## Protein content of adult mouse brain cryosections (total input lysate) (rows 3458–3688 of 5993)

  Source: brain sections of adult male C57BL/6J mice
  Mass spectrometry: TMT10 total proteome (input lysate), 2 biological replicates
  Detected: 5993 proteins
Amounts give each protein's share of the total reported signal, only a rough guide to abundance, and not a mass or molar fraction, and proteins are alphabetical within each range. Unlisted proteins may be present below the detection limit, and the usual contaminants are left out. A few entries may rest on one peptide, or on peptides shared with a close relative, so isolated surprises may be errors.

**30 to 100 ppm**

| gene | protein name |
| --- | --- |
| 1700074P13Rik | Protein 1700074P13Rik |
| Acot4 | Acyl-CoA thioesterase 4 |
| Adcy2 | Adenylate cyclase type 2 |
| Adsl | Adenylosuccinate lyase |
| Aftph | Aftiphilin |
| Ahsa2 | Activator of 90 kDa heat shock protein ATPase homolog 2 |
| Akt1s1 | Proline-rich AKT1 substrate 1 |
| Alg11 | GDP-Man:Man(3)GlcNAc(2)-PP-Dol alpha-1,2-mannosyltransferase |
| Anapc4 | Anaphase promoting complex subunit 4, isoform CRA_b |
| Ankhd1 | Protein Ankhd1 |
| Ankmy2 | Ankyrin repeat and MYND domain-containing protein 2 |
| Apex1 | DNA repair nuclease/redox regulator APEX1 |
| Arhgef17 | Rho guanine nucleotide exchange factor 17 |
| Arhgef33 | Rho guanine nucleotide exchange factor 33 |
| Arid1b | Protein Arid1b |
| Arih2 | Ariadne homolog 2 (Drosophila), isoform CRA_a |
| Arl6ip5 | PRA1 family protein 3 |
| Armt1 | Damage-control phosphatase ARMT1 |
| Aurkaip1 | Small ribosomal subunit protein mS38 |
| Bag5 | BAG family molecular chaperone regulator 5 |
| Bgn | Biglycan |
| Brd2 | Bromodomain-containing protein 2 |
| Bri3bp | BRI3-binding protein |
| Brms1l | Breast cancer metastasis-suppressor 1-like protein |
| C8a | Complement component C8 alpha chain |
| C9 | Complement component 9 |
| Casp3 | Caspase-3 |
| Cbarp | Voltage-dependent calcium channel beta subunit-associated regulatory protein |
| Ccz1 | Vacuolar fusion protein CCZ1 homolog |
| Cd99l2 | CD99 antigen-like protein 2 |
| Cdc5l | Cell division cycle 5-like protein |
| Cdhr2 | Cadherin-related family member 2 |
| Cdk5rap3 | CDK5 regulatory subunit-associated protein 3 |
| Cdo1 | Cysteine dioxygenase type 1 |
| Cemip2 | Cell surface hyaluronidase |
| Chkb | Choline/ethanolamine kinase |
| Chmp3 | Charged multivesicular body protein 3 |
| Clcn4 | H(+)/Cl(-) exchange transporter 4 |
| Clpp | ATP-dependent Clp protease proteolytic subunit, mitochondrial |
| Cnr1 | Cannabinoid receptor 1 |
| Coil | Coilin |
| Cpne5 | Copine-5 |
| Ctbs | Di-N-acetylchitobiase |
| D3Z1N9 |  |
| D630045J12Rik | Protein D630045J12Rik |
| Dgat1 | O-acyltransferase |
| Dhx36 | ATP-dependent DNA/RNA helicase DHX36 |
| Dmwd | Dystrophia myotonica WD repeat-containing protein |
| Dnajb12 | DnaJ homolog subfamily B member 12 |
| Dpy19l1 | Protein C-mannosyl-transferase DPY19L1 |
| Dync2h1 | Cytoplasmic dynein 2 heavy chain 1 |
| Ei24 | Etoposide induced 2.4 mRNA |
| Eif1a | Eif1a protein |
| Endog | Endonuclease G, mitochondrial |
| Ergic3 | Endoplasmic reticulum-Golgi intermediate compartment protein 3 |
| Espl1 | Separin |
| Esrp2 | Epithelial-splicing regulatory protein 2 |
| Ewsr1 | RNA-binding protein EWS |
| Faf1 | FAS-associated factor 1 |
| Fam210a | Protein FAM210A |
| Fat1 | Protein Fat1 |
| Fbxo6 | F-box only protein 6 |
| Fkbp1a | Peptidyl-prolyl cis-trans isomerase FKBP1A |
| Fntb | Protein farnesyltransferase subunit beta |
| Fus | RNA-binding protein FUS |
| Gabarapl1 | Gamma-aminobutyric acid receptor-associated protein-like 1 |
| Gabpa | GA-binding protein alpha chain |
| Ganc | Neutral alpha-glucosidase C |
| Ggt5 | Glutathione hydrolase 5 proenzyme |
| Gigyf2 | PERQ amino acid-rich with GYF domain-containing protein 2 |
| Ginm1 | Glycoprotein integral membrane protein 1 |
| Git2 | ARF GTPase-activating protein GIT2 |
| Gnb4 | Guanine nucleotide-binding protein subunit beta-4 |
| Gng5 | Guanine nucleotide-binding protein subunit gamma |
| Golga4 | Golgin subfamily A member 4 |
| Gpatch8 | G patch domain-containing protein 8 |
| Grik3 | Glutamate receptor ionotropic, kainate 3 |
| Gsdme | Gasdermin-E |
| Heph | Hephaestin |
| Herc2 | E3 ubiquitin-protein ligase HERC2 |
| Hexa | Beta-hexosaminidase subunit alpha |
| Hspa14 | Heat shock 70 kDa protein 14 |
| Hspa1l | Heat shock 70 kDa protein 1-like |
| Htatip2 | Oxidoreductase HTATIP2 |
| Igsf21 | Immunoglobulin superfamily member 21 |
| Ikbkb | Inhibitor of nuclear factor kappa-B kinase subunit beta |
| Inppl1 | Phosphatidylinositol 3,4,5-trisphosphate 5-phosphatase 2 |
| Ipcef1 | Interactor protein for cytohesin exchange factors 1 |
| Itfg1 | T-cell immunomodulatory protein |
| Itpa | Inosine triphosphate pyrophosphatase |
| Jph4 | Junctophilin-4 |
| Kctd12 | BTB/POZ domain-containing protein KCTD12 |
| Kiaa0319l | Dyslexia-associated protein KIAA0319-like protein |
| Krt19 | Keratin, type I cytoskeletal 19 |
| Lcmt2 | tRNA wybutosine-synthesizing protein 4 |
| Lgals1 | Galectin-1 |
| Lman2l | Lectin, mannose-binding 2-like, isoform CRA_b |
| Lpcat4 | Lysophospholipid acyltransferase LPCAT4 |
| Lrfn1 | Leucine-rich repeat and fibronectin type III domain-containing protein 1 |
| Lsm8 | U6 snRNA-associated Sm-like protein LSm8 |
| Maged1 | Melanoma-associated antigen D1 |
| Manf | Mesencephalic astrocyte-derived neurotrophic factor |
| Mapk8 | Mitogen-activated protein kinase |
| Mapk9 | Mitogen-activated protein kinase 9 |
| Mbnl1 | Muscleblind-like protein 1 |
| Mcf2l | Guanine nucleotide exchange factor DBS |
| Mindy1 | Ubiquitin carboxyl-terminal hydrolase MINDY-1 |
| Mios | GATOR2 complex protein MIOS |
| Mlst8 | Target of rapamycin complex subunit LST8 |
| Mmaa | Methylmalonic aciduria type A homolog, mitochondrial |
| Mospd2 | Motile sperm domain-containing protein 2 |
| Mpc2 | Mitochondrial pyruvate carrier 2 |
| Mrpl39 | Large ribosomal subunit protein mL39 |
| Mrps5 | Small ribosomal subunit protein uS5m |
| Mrtfb | Megakaryoblastic leukemia 2 isoform 3 |
| Mt-Cyb | Cytochrome b |
| Myadm | Myeloid-associated differentiation marker |
| Mydgf | Myeloid-derived growth factor |
| Myl12b | Myosin regulatory light chain 12B |
| Myo5b | Myosin Vb, isoform CRA_a |
| Myorg | Myogenesis-regulating glycosidase |
| Nat10 | RNA cytidine acetyltransferase |
| Naxe | NAD(P)H-hydrate epimerase |
| Ncbp2 | Nuclear cap-binding protein subunit 2 |
| Ncbp3 | Nuclear cap-binding protein subunit 3 |
| Necab2 | N-terminal EF-hand calcium-binding protein 2 |
| Npepl1 | Probable aminopeptidase NPEPL1 |
| Nt5c3b | 7-methylguanosine phosphate-specific 5'-nucleotidase |
| Nup98 | Nuclear pore complex protein Nup98-Nup96 |
| Ogfod1 | Prolyl 3-hydroxylase OGFOD1 |
| Parva | Alpha-parvin |
| Parvb | Beta-parvin |
| Pdcd4 | Programmed cell death protein 4 |
| Pde6d | Retinal rod rhodopsin-sensitive cGMP 3',5'-cyclic phosphodiesterase subunit delta |
| Pdk1 | [Pyruvate dehydrogenase (acetyl-transferring)] kinase isozyme 1, mitochondrial |
| Pdlim5 | PDZ and LIM domain protein 5 |
| Pelp1 | Proline-, glutamic acid- and leucine-rich protein 1 |
| Pex16 | Peroxisomal membrane protein PEX16 |
| Phc3 | Phc3 protein |
| Phldb2 | Pleckstrin homology-like domain family B member 2 |
| Phospho2 | Pyridoxal phosphate phosphatase PHOSPHO2 |
| Pikfyve | 1-phosphatidylinositol 3-phosphate 5-kinase |
| Pld1 | Phospholipase D1 |
| Pln | Phospholamban |
| Plscr1 | Phospholipid scramblase 1 |
| Porcn | Protein-serine O-palmitoleoyltransferase porcupine |
| Ppip5k2 | Inositol hexakisphosphate and diphosphoinositol-pentakisphosphate kinase 2 |
| Ppp1cc | Serine/threonine-protein phosphatase PP1-gamma catalytic subunit |
| Ppt1 | Palmitoyl-protein thioesterase 1 |
| Prkaa2 | 5'-AMP-activated protein kinase catalytic subunit alpha-2 |
| Prkdc | DNA-dependent protein kinase catalytic subunit |
| Prpf38b | Pre-mRNA-splicing factor 38B |
| Prxl2b | Prostamide/prostaglandin F synthase |
| Psmb8 | Proteasome subunit beta type-8 |
| Ptn | Pleiotrophin |
| Ptprn2 | Receptor-type tyrosine-protein phosphatase N2 |
| Qsox1 | Sulfhydryl oxidase 1 |
| Qsox2 | Sulfhydryl oxidase 2 |
| Rab33b | Ras-related protein Rab-33B |
| Rab9 | MCG116026, isoform CRA_a |
| Ralb | Ras-related protein Ral-B |
| Ralyl | RNA-binding Raly-like protein |
| Ranbp10 | Ran-binding protein 10 |
| Ranbp3 | Ran-binding protein 3 |
| Ranbp6 | RAN binding protein 6 |
| Rangap1 | Ran GTPase-activating protein 1 |
| Rasa1 | Protein Rasa1 |
| Rbbp7 | Histone-binding protein RBBP7 |
| Rbm12 | RNA-binding protein 12 |
| Rela | Transcription factor p65 |
| RO60 | RNA-binding protein Ro60 |
| Rpl35 | Large ribosomal subunit protein uL29 |
| Rrm1 | Ribonucleoside-diphosphate reductase large subunit |
| Rubcn | Run domain Beclin-1-interacting and cysteine-rich domain-containing protein |
| Sarm1 | NAD(+) hydrolase SARM1 |
| Scaf1 | Splicing factor, arginine/serine-rich 19 |
| Scrn2 | Secernin-2 |
| Sec13 | Protein SEC13 homolog |
| Serpina1a | Alpha-1-antitrypsin 1-1 |
| Sigmar1 | Sigma non-opioid intracellular receptor 1 |
| Sin3a | Paired amphipathic helix protein Sin3a |
| Sipa1l2 | Signal-induced proliferation-associated 1-like protein 2 |
| Slc12a6 | Solute carrier family 12 member 6 |
| Slc25a24 | Mitochondrial adenyl nucleotide antiporter SLC25A24 |
| Slc25a42 | Mitochondrial coenzyme A transporter SLC25A42 |
| Slc27a1 | Long-chain fatty acid transport protein 1 |
| Slc2a2 | Solute carrier family 2, facilitated glucose transporter member 2 |
| Slc35a3 | UDP-N-acetylglucosamine transporter |
| Slc9a3r2 | Na(+)/H(+) exchange regulatory cofactor NHE-RF |
| Slco2b1 | Solute carrier organic anion transporter family member |
| Smad4 | Mothers against decapentaplegic homolog 4 |
| Smpd2 | Sphingomyelin phosphodiesterase 2 |
| Snrk | SNF-related serine/threonine-protein kinase |
| Srrm1 | Serine/arginine repetitive matrix protein 1 |
| Stag2 | Cohesin subunit SA-2 |
| Stat2 | Signal transducer and activator of transcription |
| Steap3 | Metalloreductase STEAP3 |
| Stk38 | Serine/threonine-protein kinase 38 |
| Stmn4 | Stathmin-4 |
| Stom | Stomatin |
| Stx3 | Syntaxin-3 |
| Sugct | Succinyl-CoA:glutarate CoA-transferase |
| Syap1 | Synapse-associated protein 1 |
| Taco1 | Translational activator of cytochrome c oxidase 1 |
| Tcirg1 | V-type proton ATPase subunit a |
| Tfip11 | Tuftelin-interacting protein 11 |
| Tgfbrap1 | Transforming growth factor-beta receptor-associated protein 1 |
| Tigd4 | Tigger transposable element-derived protein 4 |
| Tm9sf1 | Transmembrane 9 superfamily member |
| Tmed8 | Protein TMED8 |
| Tmlhe | Trimethyllysine dioxygenase, mitochondrial |
| Tmppe | Protein Tmppe |
| Tpm2 | Tropomyosin beta chain |
| Trappc14 | Trafficking protein particle complex subunit 14 |
| Trip11 | Protein Trip11 |
| Trip12 | E3 ubiquitin-protein ligase TRIP12 |
| Tsfm | Elongation factor Ts, mitochondrial |
| Tsr2 | Pre-rRNA-processing protein TSR2 homolog |
| Ttc3 | E3 ubiquitin-protein ligase TTC3 |
| Tubb2b | Tubulin beta chain |
| Ube2q1 | Ubiquitin-conjugating enzyme E2 Q1 |
| Ube3c | Ubiquitin-protein ligase E3C |
| Ugt3a1 | UDP-glucuronosyltransferase 3A1 |
| Vmp1 | Vacuole membrane protein 1 |
| Wdr45 | WD repeat domain phosphoinositide-interacting protein 4 |
| Wipi2 | WD repeat domain phosphoinositide-interacting protein 2 |
| Wls | Protein wntless homolog |
| Wwp1 | NEDD4-like E3 ubiquitin-protein ligase WWP1 |
| Xrn2 | 5'-3' exoribonuclease 2 |
| Zdhhc17 | Palmitoyltransferase ZDHHC17 |
| Znf22 | Zinc finger protein 22 |